# CNAG_01150 (Omega-6 fatty acid desaturase (Delta-12 desaturase)), Cryptococcus neoformans

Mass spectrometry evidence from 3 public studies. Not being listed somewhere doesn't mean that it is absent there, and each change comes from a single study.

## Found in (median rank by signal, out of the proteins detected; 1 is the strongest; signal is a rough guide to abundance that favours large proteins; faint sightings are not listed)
cultured cells	no. 730 of 2700 (3 studies, 520 to 2500)

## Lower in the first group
DMEM at 37°C and 5% CO2 vs YPD at 30°C, wild type, in Cryptococcus neoformans KN99 cells: 2.5× (n=4)
latent isolate UgCl223 vs reference strain KN99α, in Cryptococcus neoformans serotype A strains cultured in YPD broth: 4.1× (n=4)
hypervirulent isolate UgCl422 vs reference strain KN99α, in Cryptococcus neoformans serotype A strains cultured in YPD broth: 3.2× (n=4)